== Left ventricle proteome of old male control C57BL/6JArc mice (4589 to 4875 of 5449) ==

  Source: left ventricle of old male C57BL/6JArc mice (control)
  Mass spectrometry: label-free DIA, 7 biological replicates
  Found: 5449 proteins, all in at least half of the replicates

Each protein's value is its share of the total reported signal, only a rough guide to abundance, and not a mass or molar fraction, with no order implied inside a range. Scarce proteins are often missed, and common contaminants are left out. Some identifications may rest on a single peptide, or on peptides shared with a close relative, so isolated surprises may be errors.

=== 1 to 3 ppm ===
  Accs, 1-aminocyclopropane-1-carboxylate synthase-like protein 1
  Adam15, Disintegrin and metalloproteinase domain-containing protein 15
  Adam17, Disintegrin and metalloproteinase domain-containing protein 17
  Add2, Beta-adducin
  Adgrl2, Adhesion G protein-coupled receptor L2
  Agap3, Arf-GAP with GTPase, ANK repeat and PH domain-containing protein 3
  Agfg2, Arf-GAP domain and FG repeat-containing protein 2
  Ago1, Protein argonaute-1
  Akap13, A-kinase anchor protein 13
  Akr1c6, Estradiol 17 beta-dehydrogenase 5
  Amy1, Alpha-amylase 1
  Ankrd40, Ankyrin repeat domain-containing protein 40
  Aox2, Aldehyde oxidase 2
  Apbb1ip, Amyloid beta A4 precursor protein-binding family B member 1-interacting protein
  Apob, Apolipoprotein B-100
  App, Amyloid-beta precursor protein
  Arfgef1, Brefeldin A-inhibited guanine nucleotide-exchange protein 1
  Asb13, Ankyrin repeat and SOCS box protein 13
  Atp12a, Potassium-transporting ATPase alpha chain 2
  Aup1, Lipid droplet-regulating VLDL assembly factor AUP1
  Bin2, Bridging integrator 2
  Bloc1s1, Biogenesis of lysosome-related organelles complex 1 subunit 1
  Brd3, Bromodomain-containing protein 3
  Bri3, Membrane protein BRI3
  Btd, Biotinidase
  Bud31, Protein BUD31 homolog
  C1s1, Complement C1s-1 subcomponent
  Cbx5, Chromobox protein homolog 5
  Ccdc134, Coiled-coil domain-containing protein 134
  Ccdc50, Coiled-coil domain-containing protein 50
  Ccdc88c, Protein Daple
  Ccn2, CCN family member 2
  Cd2bp2, CD2 antigen cytoplasmic tail-binding protein 2
  Cdc23, Cell division cycle protein 23 homolog
  Cdc73, Parafibromin
  Cdk2, Cyclin-dependent kinase 2
  Cfap58, Cilia- and flagella-associated protein 58
  Chac2, Putative glutathione-specific gamma-glutamylcyclotransferase 2
  Cln5, Bis(monoacylglycero)phosphate synthase CLN5
  Cmtm6, CKLF-like MARVEL transmembrane domain-containing protein 6
  Cnot3, CCR4-NOT transcription complex subunit 3
  Cnot7, CCR4-NOT transcription complex subunit 7
  Cog8, Conserved oligomeric Golgi complex subunit 8
  Commd6, COMM domain-containing protein 6
  Cpsf1, Cleavage and polyadenylation specificity factor subunit 1
  Cpsf2, Cleavage and polyadenylation specificity factor subunit 2
  Crlf3, Cytokine receptor-like factor 3
  Csnk1g3, Casein kinase I isoform gamma-3
  Ctr9, RNA polymerase-associated protein CTR9 homolog
  Cux1, Homeobox protein cut-like 1
  Ddc, Aromatic-L-amino-acid decarboxylase
  Ddx46, Probable ATP-dependent RNA helicase DDX46
  Dera, Deoxyribose-phosphate aldolase
  Derpc, Decreased expression in renal and prostate cancer protein
  Dgat1, Diacylglycerol O-acyltransferase 1
  Dgkz, Diacylglycerol kinase zeta
  Dhrs3, Short-chain dehydrogenase/reductase 3
  Dmac2, Distal membrane-arm assembly complex protein 2
  Dnajc10, DnaJ homolog subfamily C member 10
  Dnajc2, DnaJ homolog subfamily C member 2
  Dnajc24, DnaJ homolog subfamily C member 24
  Dok7, Protein Dok-7
  Dpagt1, UDP-N-acetylglucosamine--dolichyl-phosphate N-acetylglucosaminephosphotransferase
  Elmo2, Engulfment and cell motility protein 2
  Elp4, Elongator complex protein 4
  Entpd5, Ectonucleoside triphosphate diphosphohydrolase 5
  Erg, Transcriptional regulator ERG
  Erlec1, Endoplasmic reticulum lectin 1
  Exosc4, Exosome complex component RRP41
  Exosc6, Exosome complex component MTR3
  F13b, Coagulation factor XIII B chain
  Far1, Fatty acyl-CoA reductase 1
  Fcsk, L-fucose kinase
  Fhip1b, FHF complex subunit HOOK-interacting protein 1B
  Fkbp15, FK506-binding protein 15
  Fsd1l, FSD1-like protein
  G6pc3, Glucose-6-phosphatase 3
  Gabpa, GA-binding protein alpha chain
  Galns, N-acetylgalactosamine-6-sulfatase
  Gamt, Guanidinoacetate N-methyltransferase
  Gata4, Transcription factor GATA-4
  Gbp3, Guanylate-binding protein 3
  Gigyf1, GRB10-interacting GYF protein 1
  Gm2a, Ganglioside GM2 activator
  Gnpnat1, Glucosamine 6-phosphate N-acetyltransferase
  Golga7, Golgin subfamily A member 7
  Gosr2, Golgi SNAP receptor complex member 2
  Gramd4, GRAM domain-containing protein 4
  Gspt2, Eukaryotic peptide chain release factor GTP-binding subunit ERF3B
  Gtf2f2, General transcription factor IIF subunit 2
  Gtf3c5, General transcription factor 3C polypeptide 5
  Gtpbp4, GTP-binding protein 4
  H2-Q7, H-2 class I histocompatibility antigen, Q7 alpha chain
  Hacl1, 2-hydroxyacyl-CoA lyase 1
  Hfe, Hereditary hemochromatosis protein homolog
  Hgh1, Protein HGH1 homolog
  Hgsnat, Heparan-alpha-glucosaminide N-acetyltransferase
  Hpdl, 4-hydroxyphenylpyruvate dioxygenase-like protein
  Ifit2, Interferon-induced protein with tetratricopeptide repeats 2
  Igfbp1, Insulin-like growth factor-binding protein 1
  Ik, Protein Red
  Il6st, Interleukin-6 receptor subunit beta
  Iqsec1, IQ motif and SEC7 domain-containing protein 1
  Itfg2, KICSTOR complex protein ITFG2
  Jpt2, Jupiter microtubule associated homolog 2
  Kiaa2013, Uncharacterized protein KIAA2013
  Kti12, Protein KTI12 homolog
  L1cam, Neural cell adhesion molecule L1
  Lcat, Phosphatidylcholine-sterol acyltransferase
  Lifr, Leukemia inhibitory factor receptor
  Lsm14b, Protein LSM14 homolog B
  Mad1l1, Mitotic spindle assembly checkpoint protein MAD1
  Maea, E3 ubiquitin-protein transferase MAEA
  Mafg, Transcription factor MafG
  Map4k2, Mitogen-activated protein kinase kinase kinase kinase 2
  Map4k5, Mitogen-activated protein kinase kinase kinase kinase 5
  Mapkapk3, MAP kinase-activated protein kinase 3
  Marchf6, E3 ubiquitin-protein ligase MARCHF6
  Mast4, Microtubule-associated serine/threonine-protein kinase 4
  Mat1a, S-adenosylmethionine synthase isoform type-1
  Mcf2l, Guanine nucleotide exchange factor DBS
  Mettl15, 12S rRNA N(4)-cytidine methyltransferase METTL15
  Mgme1, Mitochondrial genome maintenance exonuclease 1
  Mgp, Matrix Gla protein
  Mical2, [F-actin]-monooxygenase MICAL2
  Micu1, Calcium uptake protein 1, mitochondrial
  Micu3, Calcium uptake protein 3, mitochondrial
  Mid1ip1, Mid1-interacting protein 1
  Mief2, Mitochondrial dynamics protein MID49
  Mprip, Myosin phosphatase Rho-interacting protein
  Msto1, Protein misato homolog 1
  Mtfr1, Mitochondrial fission regulator 1
  Mthfd2l, Bifunctional methylenetetrahydrofolate dehydrogenase/cyclohydrolase 2, mitochondrial
  Mthfs, 5-formyltetrahydrofolate cyclo-ligase
  Mtmr1, Phosphatidylinositol-3-phosphate phosphatase MTMR1
  Mtrf1, Peptide chain release factor 1, mitochondrial
  Mtrfr, Mitochondrial translation release factor in rescue
  Mvk, Mevalonate kinase
  Myd88, Myeloid differentiation primary response protein MyD88
  Myo1e, Unconventional myosin-Ie
  Ncbp1, Nuclear cap-binding protein subunit 1
  Nfkb2, Nuclear factor NF-kappa-B p100 subunit
  Nhp2, H/ACA ribonucleoprotein complex subunit 2
  Noct, Nocturnin
  Nolc1, Nucleolar and coiled-body phosphoprotein 1
  Nop10, H/ACA ribonucleoprotein complex subunit 3
  Npvf, Pro-FMRFamide-related neuropeptide VF
  Nr2f6, Nuclear receptor subfamily 2 group F member 6
  Nras, GTPase NRas
  Nt5m, 5'(3')-deoxyribonucleotidase, mitochondrial
  Ntn1, Netrin-1
  Nup160, Nuclear pore complex protein Nup160
  Nup210, Nuclear pore membrane glycoprotein 210
  Nup58, Nucleoporin p58/p45
  Oxld1, Oxidoreductase-like domain-containing protein 1
  Paox, Peroxisomal N(1)-acetyl-spermine/spermidine oxidase
  Pbld2, Phenazine biosynthesis-like domain-containing protein 2
  Pcbd1, Pterin-4-alpha-carbinolamine dehydratase
  Pcmtd2, Protein-L-isoaspartate O-methyltransferase domain-containing protein 2
  Pdcd4, Programmed cell death protein 4
  Pde1c, Dual specificity calcium/calmodulin-dependent 3',5'-cyclic nucleotide phosphodiesterase 1C
  Peak1, Inactive tyrosine-protein kinase PEAK1
  Pelp1, Proline-, glutamic acid- and leucine-rich protein 1
  Pet117, Protein PET117 homolog, mitochondrial
  Pex1, Peroxisomal ATPase PEX1
  Pex12, Peroxisome assembly protein 12
  Phactr4, Phosphatase and actin regulator 4
  Phaf1, Phagosome assembly factor 1
  Phgdh, D-3-phosphoglycerate dehydrogenase
  Phkg2, Phosphorylase b kinase gamma catalytic chain, liver/testis isoform
  Pih1d1, PIH1 domain-containing protein 1
  Pip4k2a, Phosphatidylinositol 5-phosphate 4-kinase type-2 alpha
  Plcb1, 1-phosphatidylinositol 4,5-bisphosphate phosphodiesterase beta-1
  Plekho2, Pleckstrin homology domain-containing family O member 2
  Plpp6, Polyisoprenoid diphosphate/phosphate phosphohydrolase PLPP6
  Plxdc2, Plexin domain-containing protein 2
  Pnn, Pinin
  Polr2d, DNA-directed RNA polymerase II subunit RPB4
  Polrmt, DNA-directed RNA polymerase, mitochondrial
  Ppfibp2, Liprin-beta-2
  Ppm1j, Protein phosphatase 1J
  Ppm1l, Protein phosphatase 1L
  Ppp1r21, Protein phosphatase 1 regulatory subunit 21
  Ppt2, Lysosomal thioesterase PPT2
  Prkce, Protein kinase C epsilon type
  Prorp, Mitochondrial ribonuclease P catalytic subunit
  Prpf3, U4/U6 small nuclear ribonucleoprotein Prp3
  Psmb9, Proteasome subunit beta type-9
  Ptdss1, Phosphatidylserine synthase 1
  Ptpn2, Tyrosine-protein phosphatase non-receptor type 2
  Ptpn3, Tyrosine-protein phosphatase non-receptor type 3
  Ptprg, Receptor-type tyrosine-protein phosphatase gamma
  Q8C0X8, Sperm motility kinase X
  Q8R3Y5, Uncharacterized protein C19orf47 homolog
  Qtrt2, Queuine tRNA-ribosyltransferase accessory subunit 2
  Rab3d, Ras-related protein Rab-3D
  Rabep2, Rab GTPase-binding effector protein 2
  Ralgapa1, Ral GTPase-activating protein subunit alpha-1
  Rangrf, Ran guanine nucleotide release factor
  Rasgef1c, Ras-GEF domain-containing family member 1C
  Rbfa, Putative ribosome-binding factor A, mitochondrial
  Rbm15, RNA-binding protein 15
  Rbp7, Retinoid-binding protein 7
  Rcn3, Reticulocalbin-3
  Rel, Proto-oncogene c-Rel
  Retsat, All-trans-retinol 13,14-reductase
  Rhag, Ammonium transporter Rh type A
  Rit1, GTP-binding protein Rit1
  Rnase4, Ribonuclease 4
  Rnf166, E3 ubiquitin-protein ligase RNF166
  Rnf181, E3 ubiquitin-protein ligase RNF181
  Rnf20, E3 ubiquitin-protein ligase BRE1A
  Rogdi, Protein rogdi homolog
  Rrm1, Ribonucleoside-diphosphate reductase large subunit
  Ryr1, Ryanodine receptor 1
  S100a8, Protein S100-A8
  Selenom, Selenoprotein M
  Serf2, Small EDRK-rich factor 2
  Serinc1, Serine incorporator 1
  Sft2d3, Vesicle transport protein SFT2C
  Sfxn4, Sideroflexin-4
  Sgpp1, Sphingosine-1-phosphate phosphatase 1
  Sh2d4a, SH2 domain-containing protein 4A
  She, SH2 domain-containing adapter protein E
  Shroom4, Protein Shroom4
  Sigirr, Single Ig IL-1-related receptor
  Sike1, Suppressor of IKBKE 1
  Slc25a44, Solute carrier family 25 member 44
  Slc30a7, Zinc transporter 7
  Slc43a3, Equilibrative nucleobase transporter 1
  Slc6a2, Sodium-dependent noradrenaline transporter
  Slco3a1, Solute carrier organic anion transporter family member 3A1
  Sltm, SAFB-like transcription modulator
  Smarca2, SWI/SNF-related matrix-associated actin-dependent regulator of chromatin subfamily A member 2
  Smarce1, SWI/SNF-related matrix-associated actin-dependent regulator of chromatin subfamily E member 1
  Smcr8, Guanine nucleotide exchange protein SMCR8
  Smndc1, Survival of motor neuron-related-splicing factor 30
  Sntb1, Beta-1-syntrophin
  Snx4, Sorting nexin-4
  Spryd7, SPRY domain-containing protein 7
  Srpk1, SRSF protein kinase 1
  Srpk3, SRSF protein kinase 3
  Stab1, Stabilin-1
  Stambp, STAM-binding protein
  Stxbp5, Syntaxin-binding protein 5
  Surf6, Surfeit locus protein 6
  Sympk, Symplekin
  Szrd1, SUZ RNA-binding domain-containing
  Tanc1, Protein TANC1
  Tapbpl, Tapasin-related protein
  Tbc1d13, TBC1 domain family member 13
  Tbk1, Serine/threonine-protein kinase TBK1
  Tdrd3, Tudor domain-containing protein 3
  Tdrkh, Tudor and KH domain-containing protein
  Tfip11, Tuftelin-interacting protein 11
  Tm2d2, TM2 domain-containing protein 2
  Tmem245, Transmembrane protein 245
  Tmem87a, Transmembrane protein 87A
  Tnrc6b, Trinucleotide repeat-containing gene 6B protein
  Top3b, DNA topoisomerase 3-beta-1
  Trir, Telomerase RNA component interacting RNase
  Trp53i11, Tumor protein p53-inducible protein 11
  Trub2, Pseudouridylate synthase TRUB2, mitochondrial
  Tspan7, Tetraspanin-7
  Ttc27, Tetratricopeptide repeat protein 27
  Txlna, Alpha-taxilin
  Uaca, Uveal autoantigen with coiled-coil domains and ankyrin repeats
  Ube2e3, Ubiquitin-conjugating enzyme E2 E3
  Ubl7, Ubiquitin-like protein 7
  Uox, Uricase
  Usp39, Ubiquitin carboxyl-terminal hydrolase 39
  Usp8, Ubiquitin carboxyl-terminal hydrolase 8
  Vamp7, Vesicle-associated membrane protein 7
  Vps53, Vacuolar protein sorting-associated protein 53 homolog
  Washc5, WASH complex subunit 5
  Wdr82, WD repeat-containing protein 82
  Wdr91, WD repeat-containing protein 91
  Zbtb20, Zinc finger and BTB domain-containing protein 20
  Zc3hav1, Zinc finger CCCH-type antiviral protein 1
  Zc3hc1, Zinc finger C3HC-type protein 1
  Zcchc8, Zinc finger CCHC domain-containing protein 8
  Zer1, Protein zer-1 homolog
  Znf428, Zinc finger protein 428
  Zng1, Zinc-regulated GTPase metalloprotein activator 1
  Zranb2, Zinc finger Ran-binding domain-containing protein 2
  Zw10, Centromere/kinetochore protein zw10 homolog
  Zzef1, Zinc finger ZZ-type and EF-hand domain-containing protein 1